XP_020950042.1 26S protease regulatory subunit 6B, Sus scrofa

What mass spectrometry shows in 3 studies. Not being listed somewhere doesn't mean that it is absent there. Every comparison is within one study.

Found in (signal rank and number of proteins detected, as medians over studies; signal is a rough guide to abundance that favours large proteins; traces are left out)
- muscle satellite cells; rank 340 of 2700 (1 study)
- skeletal muscle; rank 620 of 1800 (2 studies, 540 to 690)
- skeletal muscle (upper arm); rank 770 of 1600 (1 study)
- skeletal muscle (thigh); rank 830 of 1700 (1 study)
- triceps brachii muscle; rank 650 of 950 (1 study)
- heart; rank 1100 of 1700 (1 study)